O-acyltransferase (DGAT1) in Sus scrofa [A0A286ZKB2]

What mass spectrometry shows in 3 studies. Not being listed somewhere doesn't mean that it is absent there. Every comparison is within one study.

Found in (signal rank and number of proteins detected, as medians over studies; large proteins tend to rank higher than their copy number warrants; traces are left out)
• oocytes [no. 1100 of 1700 (1 study)]
• duodenum [no. 2200 of 3500 (1 study)]

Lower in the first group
• born to hyperglycemic mothers vs born to normoglycemic mothers — liver of 3-day-old wild-type piglets — 1.6-fold (n=9)